Title: Oryza sativa Hypersensitive-induced response protein 1 (HIR1)

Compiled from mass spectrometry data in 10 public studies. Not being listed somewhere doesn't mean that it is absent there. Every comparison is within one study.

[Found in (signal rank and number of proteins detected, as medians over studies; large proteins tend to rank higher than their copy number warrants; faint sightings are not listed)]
* shoot (Oryza sativa with Rhizoctonia solani) | rank 510 of 4300 (1 study)
* shoot | rank 540 of 4300 (1 study)
* leaf (Oryza sativa with Magnaporthe oryzae) | rank 500 of 2300 (1 study)
* leaf | rank 870 of 6800 (6 studies, 350 to 4800)
* anther | rank 500 of 1700 (1 study)
* seed | rank 1600 of 6000 (1 study)
* seedling | rank 2400 of 4200 (1 study)

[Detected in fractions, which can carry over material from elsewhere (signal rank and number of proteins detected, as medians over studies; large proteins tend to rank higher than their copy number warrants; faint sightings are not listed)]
* shoot, extracellular vesicles | rank 42 of 3900 (1 study)
* shoot, extracellular vesicles (Oryza sativa with Rhizoctonia solani) | rank 67 of 3300 (1 study)
* leaf, plasma membrane | rank 330 of 2000 (1 study)
* etiolated seedling, plasma membrane | rank 300 of 1500 (1 study)
* leaf sheath, plasma membrane | rank 400 of 1900 (1 study)

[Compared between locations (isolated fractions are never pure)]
* seed vs leaf, in Oryza sativa: 2.5× lower (n=3)